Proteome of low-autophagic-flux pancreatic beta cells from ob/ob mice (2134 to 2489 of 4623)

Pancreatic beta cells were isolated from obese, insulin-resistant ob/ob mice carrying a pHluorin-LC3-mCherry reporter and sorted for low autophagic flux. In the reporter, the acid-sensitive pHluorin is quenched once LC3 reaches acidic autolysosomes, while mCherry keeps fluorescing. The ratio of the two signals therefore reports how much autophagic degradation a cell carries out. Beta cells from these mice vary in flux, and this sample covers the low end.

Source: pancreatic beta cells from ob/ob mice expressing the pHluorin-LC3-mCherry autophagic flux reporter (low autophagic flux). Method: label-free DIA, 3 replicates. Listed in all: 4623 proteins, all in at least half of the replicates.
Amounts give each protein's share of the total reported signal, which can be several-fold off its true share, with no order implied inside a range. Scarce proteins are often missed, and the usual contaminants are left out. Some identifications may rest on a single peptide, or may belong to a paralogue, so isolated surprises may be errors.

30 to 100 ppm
  Aacs – Acetoacetyl-CoA synthetase
  Aak1 – AP2-associated protein kinase 1
  Abcf2 – ATP-binding cassette sub-family F member 2
  Abhd15 – Protein ABHD15
  Acaca – Acetyl-CoA carboxylase 1
  Acot9 – Acyl-coenzyme A thioesterase 9, mitochondrial
  Acsl5 – Long-chain-fatty-acid--CoA ligase 5
  ACTC1 – Actin, alpha cardiac muscle 1
  Actl6a – Actin-like protein 6A
  ACTR1A – Alpha-centractin
  Acy1 – Aminoacylase-1
  Afg3l1 – Mitochondrial inner membrane m-AAA protease component AFG3L1
  Ahcyl2 – Putative adenosylhomocysteinase 3
  Akr1e2 – 1,5-anhydro-D-fructose reductase
  AKT1/AKT2/AKT3 – RAC-alpha serine/threonine-protein kinase
  Alad – Delta-aminolevulinic acid dehydratase
  Aldh4a1 – Delta-1-pyrroline-5-carboxylate dehydrogenase, mitochondrial
  Alg3 – Dol-P-Man:Man(5)GlcNAc(2)-PP-Dol alpha-1,3-mannosyltransferase
  Amdhd2 – N-acetylglucosamine-6-phosphate deacetylase
  Amotl2 – Angiomotin-like protein 2
  Amph – Amphiphysin
  Amy1 – Alpha-amylase 1
  Amy2a5 – Pancreatic alpha-amylase 2a5
  Ank3 – Ankyrin-3
  Apool – MICOS complex subunit Mic27
  Arhgap17 – Rho GTPase-activating protein 17
  Arhgef12 – Rho guanine nucleotide exchange factor 12
  Armcx3 – Armadillo repeat-containing X-linked protein 3
  Armh3 – Armadillo-like helical domain-containing protein 3
  ARPC1B – Actin-related protein 2/3 complex subunit 1B
  Ascc1 – Activating signal cointegrator 1 complex subunit 1
  Atp2b4 – Plasma membrane calcium-transporting ATPase 4
  Atp8b1 – Phospholipid-transporting ATPase IC
  Babam2 – BRISC and BRCA1-A complex member 2
  Bad – Bcl2-associated agonist of cell death
  Bag5 – BAG family molecular chaperone regulator 5
  Bclaf1 – Bcl-2-associated transcription factor 1
  Bhlha15 – Class A basic helix-loop-helix protein 15
  Bsdc1 – BSD domain-containing protein 1
  C8b – Complement component C8 beta chain
  Ca8 – Carbonic anhydrase-related protein
  Ccar1 – Cell division cycle and apoptosis regulator protein 1
  Ccdc47 – PAT complex subunit CCDC47
  Cd200 – OX-2 membrane glycoprotein
  Cd82 – CD82 antigen
  Cdc16 – Cell division cycle protein 16 homolog
  Cdc26 – Anaphase-promoting complex subunit CDC26
  Cdh6 – Cadherin-6
  Cfap20 – Cilia- and flagella-associated protein 20
  Cgn – Cingulin
  Chp1 – Calcineurin B homologous protein 1
  Chtop – Chromatin target of PRMT1 protein
  Ckm – Creatine kinase M-type
  CLPX – ATP-dependent clpX-like chaperone, mitochondrial
  Clta – Clathrin light chain A
  Cltrn – Collectrin
  Clybl – Citramalyl-CoA lyase, mitochondrial
  Cmc1 – COX assembly mitochondrial protein homolog
  Cnot1 – CCR4-NOT transcription complex subunit 1
  Cog1 – Conserved oligomeric Golgi complex subunit 1
  Commd7 – COMM domain-containing protein 7
  Commd9 – COMM domain-containing protein 9
  Comt – Catechol O-methyltransferase
  Coro1c – Coronin-1C
  Creg1 – Protein CREG1
  Csnk1d – Casein kinase I isoform delta
  Ctsl – Procathepsin L
  Cuta – Protein CutA
  Cux1 – Protein CASP
  Cyc1 – Cytochrome c1, heme protein, mitochondrial
  Dazap1 – DAZ-associated protein 1
  Dbt – Lipoamide acyltransferase component of branched-chain alpha-keto acid dehydrogenase complex, mitochondrial
  DCX – Neuronal migration protein doublecortin
  Ddrgk1 – DDRGK domain-containing protein 1
  Ddt – D-dopachrome decarboxylase
  Deptor – DEP domain-containing mTOR-interacting protein
  Dgke – Diacylglycerol kinase epsilon
  Dock7 – Dedicator of cytokinesis protein 7
  Dus3l – tRNA-dihydrouridine(47) synthase [NAD(P)(+)]-like
  DYM – Dymeclin
  Ears2 – Nondiscriminating glutamyl-tRNA synthetase EARS2, mitochondrial
  Echdc2 – Enoyl-CoA hydratase domain-containing protein 2, mitochondrial
  Edem2 – ER degradation-enhancing alpha-mannosidase-like protein 2
  Edem3 – ER degradation-enhancing alpha-mannosidase-like protein 3
  Eif2b1 – Translation initiation factor eIF2B subunit alpha
  ELAVL4 – ELAV-like protein 4
  Emb – Embigin
  Eml4 – Echinoderm microtubule-associated protein-like 4
  Endog – Endonuclease G, mitochondrial
  Engase – Cytosolic endo-beta-N-acetylglucosaminidase
  Eny2 – Transcription and mRNA export factor ENY2
  Eps15l1 – Epidermal growth factor receptor substrate 15-like 1
  Ermp1 – Endoplasmic reticulum metallopeptidase 1
  Esrp1 – Epithelial splicing regulatory protein 1
  Exoc4 – Exocyst complex component 4
  Exog – Nuclease EXOG, mitochondrial
  Exosc10 – Exosome complex component 10
  Fam120b – Constitutive coactivator of peroxisome proliferator-activated receptor gamma
  FAM174B – Membrane protein FAM174B
  Farp1 – FERM, ARHGEF and pleckstrin domain-containing protein 1
  Fdps – Farnesyl pyrophosphate synthase
  Fdxr – NADPH:adrenodoxin oxidoreductase, mitochondrial
  Fkbp8 – Peptidyl-prolyl cis-trans isomerase FKBP8
  Flii – Protein flightless-1 homolog
  FLT4 – Vascular endothelial growth factor receptor 3
  Fnta – Protein farnesyltransferase/geranylgeranyltransferase type-1 subunit alpha
  Frzb – Secreted frizzled-related protein 3
  Fxn – Frataxin, mitochondrial
  Fxr2 – RNA-binding protein FXR2
  G3bp2 – Ras GTPase-activating protein-binding protein 2
  G6pc2 – Glucose-6-phosphatase 2
  Gak – Cyclin-G-associated kinase
  Galnt12 – Polypeptide N-acetylgalactosaminyltransferase 12
  Gfm1 – Elongation factor G, mitochondrial
  Gga1 – ADP-ribosylation factor-binding protein GGA1
  Ghitm – Growth hormone-inducible transmembrane protein
  Gid8 – Glucose-induced degradation protein 8 homolog
  Gls – Glutaminase kidney isoform, mitochondrial
  Gmfb – Glia maturation factor beta
  Gng12 – Guanine nucleotide-binding protein G(I)/G(S)/G(O) subunit gamma-12
  Gss – Glutathione synthetase
  Gtf2i – General transcription factor II-I
  GTPBP1 – GTP-binding protein 1
  Gucy2c – Guanylyl cyclase C
  Hapln4 – Hyaluronan and proteoglycan link protein 4
  Iba57 – Iron-sulfur cluster assembly factor IBA57, mitochondrial
  Ift22 – Intraflagellar transport protein 22 homolog
  Igfals – Insulin-like growth factor-binding protein complex acid labile subunit
  Igfbp6 – Insulin-like growth factor-binding protein 6
  Igfbp7 – Insulin-like growth factor-binding protein 7
  Il1r1 – Interleukin-1 receptor type 1
  Impdh2 – Inosine-5'-monophosphate dehydrogenase 2
  Inpp1 – Inositol polyphosphate 1-phosphatase
  IntS13 – Integrator complex subunit 13
  Jmjd8 – JmjC domain-containing protein 8
  Kiaa2013 – Uncharacterized protein KIAA2013
  KIF2A – Kinesin-like protein KIF2A
  Lamtor2 – Ragulator complex protein LAMTOR2
  Ldlr – Low-density lipoprotein receptor
  Lgals12 – Galectin-12
  Lima1 – LIM domain and actin-binding protein 1
  Lin7c – Protein lin-7 homolog C
  Lmbrd2 – G-protein coupled receptor-associated protein LMBRD2
  Lsg1 – Large subunit GTPase 1 homolog
  Man1a2 – Mannosyl-oligosaccharide 1,2-alpha-mannosidase IB
  Man2c1 – Alpha-mannosidase 2C1
  Marcks – Myristoylated alanine-rich C-kinase substrate
  Mecr – Enoyl-[acyl-carrier-protein] reductase, mitochondrial
  Metap1 – Methionine aminopeptidase 1
  Mettl9 – Protein-L-histidine N-pros-methyltransferase
  MOB2 – MOB kinase activator 2
  Mon2 – Protein MON2 homolog
  Mri1 – Methylthioribose-1-phosphate isomerase
  Mrpl40 – Large ribosomal subunit protein mL40
  Myo1c – Unconventional myosin-Ic
  Myoc – Myocilin
  Naa50 – N-alpha-acetyltransferase 50
  Ncbp3 – Nuclear cap-binding protein subunit 3
  Nckap1 – Nck-associated protein 1
  Ncoa5 – Nuclear receptor coactivator 5
  Ndrg1 – Protein NDRG1
  Ndst1 – Bifunctional heparan sulfate N-deacetylase/N-sulfotransferase 1
  Ndufa5 – NADH dehydrogenase [ubiquinone] 1 alpha subcomplex subunit 5
  Ndufa6 – NADH dehydrogenase [ubiquinone] 1 alpha subcomplex subunit 6
  Ndufaf7 – Protein arginine methyltransferase NDUFAF7, mitochondrial
  Nelfa – Negative elongation factor A
  Nelfb – Negative elongation factor B
  Nherf1 – Na(+)/H(+) exchange regulatory cofactor NHE-RF1
  Niban1 – Protein Niban 1
  Nsdhl – Sterol-4-alpha-carboxylate 3-dehydrogenase, decarboxylating
  Nt5dc3 – 5'-nucleotidase domain-containing protein 3
  Ntmt1 – N-terminal Xaa-Pro-Lys N-methyltransferase 1
  Nudcd1 – NudC domain-containing protein 1
  Nudt10/Nudt11 – Diphosphoinositol polyphosphate phosphohydrolase 3-alpha
  Nudt4 – Diphosphoinositol polyphosphate phosphohydrolase 2
  Nup50 – Nuclear pore complex protein Nup50
  Nup58 – Nucleoporin p58/p45
  Nup62 – Nuclear pore glycoprotein p62
  Nup88 – Nuclear pore complex protein Nup88
  Nup98 – Nuclear pore complex protein Nup98-Nup96
  Nxf1 – Nuclear RNA export factor 1
  Omd – Osteomodulin
  Osbpl9 – Oxysterol-binding protein-related protein 9
  Ostf1 – Osteoclast-stimulating factor 1
  P4ha1 – Prolyl 4-hydroxylase subunit alpha-1
  Pals2 – Protein PALS2
  Pamr1 – Inactive serine protease PAMR1
  PCBP3 – Poly(rC)-binding protein 3
  Pcmt1 – Protein-L-isoaspartate(D-aspartate) O-methyltransferase
  Pcolce – Procollagen C-endopeptidase enhancer 1
  Pdcd4 – Programmed cell death protein 4
  Pdcl – Phosducin-like protein
  Pdpr – Pyruvate dehydrogenase phosphatase regulatory subunit, mitochondrial
  Pea15 – Astrocytic phosphoprotein PEA-15
  Pfkp – ATP-dependent 6-phosphofructokinase, platelet type
  Pgghg – Protein-glucosylgalactosylhydroxylysine glucosidase
  Picalm – Phosphatidylinositol-binding clathrin assembly protein
  Pigu – GPI-anchor transamidase component PIGU
  Pik3c2a – Phosphatidylinositol 4-phosphate 3-kinase C2 domain-containing subunit alpha
  Pithd1 – PITH domain-containing protein 1
  Pla2g6 – 85/88 kDa calcium-independent phospholipase A2
  Plekha1 – Pleckstrin homology domain-containing family A member 1
  Plp2 – Proteolipid protein 2
  Plxnb2 – Plexin-B2
  Pmpcb – Mitochondrial-processing peptidase subunit beta
  Poldip2 – Polymerase delta-interacting protein 2
  Polr1c – DNA-directed RNA polymerases I and III subunit RPAC1
  POMGNT1 – Protein O-linked-mannose beta-1,2-N-acetylglucosaminyltransferase 1
  Ppcs – Phosphopantothenate--cysteine ligase
  PPIH – Peptidyl-prolyl cis-trans isomerase H
  Ppil1 – Peptidyl-prolyl cis-trans isomerase-like 1
  PPP1CB – Serine/threonine-protein phosphatase PP1-beta catalytic subunit
  Ppp1r12a – Protein phosphatase 1 regulatory subunit 12A
  Ppp1r2 – Protein phosphatase inhibitor 2
  PPP2R5A – Serine/threonine-protein phosphatase 2A 56 kDa regulatory subunit alpha isoform
  Ppp3ca – Protein phosphatase 3 catalytic subunit alpha
  PPP4C – Serine/threonine-protein phosphatase 4 catalytic subunit
  Ppp4r3a – Serine/threonine-protein phosphatase 4 regulatory subunit 3A
  Ppp5c – Serine/threonine-protein phosphatase 5
  Prkag1 – 5'-AMP-activated protein kinase subunit gamma-1
  Prkca – Protein kinase C alpha type
  Prkra – Interferon-inducible double-stranded RNA-dependent protein kinase activator A
  Prrc2a – Protein PRRC2A
  Psip1 – PC4 and SFRS1-interacting protein
  Psmb3 – Proteasome subunit beta type-3
  Psmf1 – Proteasome inhibitor PI31 subunit
  Psmg2 – Proteasome assembly chaperone 2
  Pspc1 – Paraspeckle component 1
  Ptprn – Receptor-type tyrosine-protein phosphatase-like N
  Q8VE95 – UPF0598 protein C8orf82 homolog
  Q8WUR0 – Protein C19orf12 homolog
  Qsox2 – Sulfhydryl oxidase 2
  Qtrt1 – Queuine tRNA-ribosyltransferase catalytic subunit 1
  Rab23 – Ras-related protein Rab-23
  Rab24 – Ras-related protein Rab-24
  Rab39b – Ras-related protein Rab-39B
  RAB4A – Ras-related protein Rab-4A
  Rab4b – Ras-related protein Rab-4B
  Rab6b – Ras-related protein Rab-6B
  Rab8a – Ras-related protein Rab-8A
  Rabggta – Geranylgeranyl transferase type-2 subunit alpha
  Rad21 – Double-strand-break repair protein rad21 homolog
  Ralb – Ras-related protein Ral-B
  RASGRF2 – Ras-specific guanine nucleotide-releasing factor 2
  Rbbp9 – Serine hydrolase RBBP9
  Rbp4 – Retinol-binding protein 4
  Rmdn3 – Regulator of microtubule dynamics protein 3
  Rnase4 – Ribonuclease 4
  RO60 – RNA-binding protein Ro60
  Rogdi – Protein rogdi homolog
  Rrp12 – RRP12-like protein
  RTRAF – RNA transcription, translation and transport factor protein
  Sap30bp – SAP30-binding protein
  Sart3 – Spliceosome associated factor 3, U4/U6 recycling protein
  SCAMP5 – Secretory carrier-associated membrane protein 5
  Scrn3 – Secernin-3
  Scyl2 – SCY1-like protein 2
  Sdf4 – 45 kDa calcium-binding protein
  SDHD – Succinate dehydrogenase [ubiquinone] cytochrome b small subunit, mitochondrial
  Sec16b – Protein transport protein Sec16B
  Septin2 – Septin-2
  Setd3 – Actin-histidine N-methyltransferase
  Setd7 – Histone-lysine N-methyltransferase SETD7
  SF1 – Splicing factor 1
  Sgpl1 – Sphingosine-1-phosphate lyase 1
  Sgsm2/Sgsm1 – Small G protein signaling modulator 2
  Sh3glb1 – Endophilin-B1
  Shkbp1 – SH3KBP1-binding protein 1
  Skic8 – Superkiller complex protein 8
  Slc12a9 – Solute carrier family 12 member 9
  Slc16a10 – Monocarboxylate transporter 10
  Slc17a9 – Voltage-gated purine nucleotide uniporter SLC17A9
  Slc25a13 – Electrogenic aspartate/glutamate antiporter SLC25A13, mitochondrial
  Slc25a16 – Solute carrier family 25 member 16
  Slc25a20 – Mitochondrial carnitine/acylcarnitine carrier protein
  Slc2a13 – Proton myo-inositol cotransporter
  Slc44a1 – Choline transporter-like protein 1
  Slc9a8 – Sodium/hydrogen exchanger 8
  SMAD2 – Mothers against decapentaplegic homolog 2
  SMAP – Small acidic protein
  SNAPIN – SNARE-associated protein Snapin
  SNF8 – Vacuolar-sorting protein SNF8
  SNRPB/SNRPN – Small nuclear ribonucleoprotein-associated proteins B and B'
  Snw1 – SNW domain-containing protein 1
  Snx6 – Sorting nexin-6
  Sord – Sorbitol dehydrogenase
  Sort1 – Sortilin
  Src – Proto-oncogene tyrosine-protein kinase Src
  Srek1 – Splicing regulatory glutamine/lysine-rich protein 1
  SSBP2/SSBP4/SSBP3 – Single-stranded DNA-binding protein 2
  Stam2 – Signal transducing adapter molecule 2
  Stmn1 – Stathmin
  Strn3 – Striatin-3
  Stx8 – Syntaxin-8
  Sugt1 – Protein SGT1 homolog
  Supt4h1a/Supt4h1b – Transcription elongation factor SPT4-A
  Supt6h – Transcription elongation factor SPT6
  SYNJ2BP – Synaptojanin-2-binding protein
  Syt7 – Synaptotagmin-7
  Taok3 – Serine/threonine-protein kinase TAO3
  Tbc1d1 – TBC1 domain family member 1
  Tbc1d17 – TBC1 domain family member 17
  Tbc1d23 – TBC1 domain family member 23
  Tbcb – Tubulin-folding cofactor B
  Tf – Serotransferrin
  Thoc2 – THO complex subunit 2
  Thrap3 – Thyroid hormone receptor-associated protein 3
  Thumpd3 – tRNA (guanine(6)-N(2))-methyltransferase THUMP3
  Tjp2 – Tight junction protein 2
  TMEM147 – BOS complex subunit TMEM147
  Tmem63a – Mechanosensitive cation channel TMEM63A
  TMEM68 – DGAT1/2-independent enzyme synthesizing storage lipids
  Tmod2 – Tropomodulin-2
  Tom1 – Target of Myb1 membrane trafficking protein
  Tom1l1 – TOM1-like protein 1
  Tor1aip1 – Torsin-1A-interacting protein 1
  Tor3a – Torsin-3A
  Tp53bp1 – TP53-binding protein 1
  TRA2B – Transformer-2 protein homolog beta
  Trappc11 – Trafficking protein particle complex subunit 11
  TRAPPC6B – Trafficking protein particle complex subunit 6B
  Tspan8 – Tetraspanin-8
  Tsr1 – Pre-rRNA-processing protein TSR1 homolog
  Ttc39a – Tetratricopeptide repeat protein 39A
  Tubb1 – Tubulin beta-1 chain
  U2SURP – U2 snRNP-associated SURP motif-containing protein
  Uba3 – NEDD8-activating enzyme E1 catalytic subunit
  Ube3a – Ubiquitin-protein ligase E3A
  Ubl7 – Ubiquitin-like protein 7
  Ubr3 – E3 ubiquitin-protein ligase UBR3
  Uck1 – Uridine-cytidine kinase 1
  Uqcc1 – Ubiquinol-cytochrome c reductase complex assembly factor 1
  Use1 – Vesicle transport protein USE1
  Usp19 – Ubiquitin carboxyl-terminal hydrolase 19
  Usp39 – Ubiquitin carboxyl-terminal hydrolase 39
  Usp8 – Ubiquitin carboxyl-terminal hydrolase 8
  Vac14 – Protein VAC14 homolog
  Vmac – Vimentin-type intermediate filament-associated coiled-coil protein
  Vps13b – Intermembrane lipid transfer protein VPS13B
  Vps16 – Vacuolar protein sorting-associated protein 16 homolog
  Vps35l – VPS35 endosomal protein-sorting factor-like
  Vps45 – Vacuolar protein sorting-associated protein 45
  Wbp11 – WW domain-binding protein 11
  Wdr12 – Ribosome biogenesis protein WDR12
  Wdr18 – WD repeat-containing protein 18
  Wdr44 – WD repeat-containing protein 44
  Wdr48 – WD repeat-containing protein 48
  WDR5 – WD repeat-containing protein 5
  Wdr7 – WD repeat-containing protein 7
  Wdsub1 – WD repeat, SAM and U-box domain-containing protein 1
  Xrn2 – 5'-3' exoribonuclease 2
  Yif1a – Protein YIF1A
  Zfp69 – Zinc finger protein 69
  Zfr – Zinc finger RNA-binding protein
  Znf330 – Zinc finger protein 330
  ZRANB2 – Zinc finger Ran-binding domain-containing protein 2